# Plasmodium falciparum Proteasome subunit beta (PF3D7_0108000) [Q8I261]

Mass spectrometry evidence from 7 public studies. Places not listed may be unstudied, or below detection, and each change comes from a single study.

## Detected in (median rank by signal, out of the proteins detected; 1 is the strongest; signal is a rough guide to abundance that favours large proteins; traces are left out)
stage V gametocytes	#240 of 2300 (1 study)
cultured cells	#320 of 3800 (2 studies, 290 to 350)
asexual blood stage (Plasmodium falciparum with Homo sapiens)	#490 of 5900 (1 study)
cultured cells (Plasmodium falciparum with Homo sapiens)	#1500 of 2500 (1 study)
gametocytes	#3000 of 4300 (1 study)

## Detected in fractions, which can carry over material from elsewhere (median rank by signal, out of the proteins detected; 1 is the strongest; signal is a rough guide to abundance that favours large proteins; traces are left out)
gametocytes, 35-45% sucrose fraction	#380 of 1700 (1 study)
gametocytes, 45-60% sucrose fraction	#390 of 1700 (1 study)

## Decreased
GID1 knockout vs wild type, in Plasmodium falciparum parasites in cultured human red blood cells, whole cell lysate: 1.6× (n=5)
GID2 knockout vs wild type, in Plasmodium falciparum parasites in cultured human red blood cells, whole cell lysate: 1.9× (n=5)
DPL deletion vs wild type, day 12, in Plasmodium falciparum IGP2 gametocytes in cultured human red blood cells: 1.6× (n=4)

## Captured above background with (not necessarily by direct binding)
PfSAMS-GFP-BirA pull-down vs wild-type NF54 control pull-down, in streptavidin pull-downs from schizont-stage Plasmodium falciparum NF54 parasites cultured in human erythrocytes: 5.1× (n=3)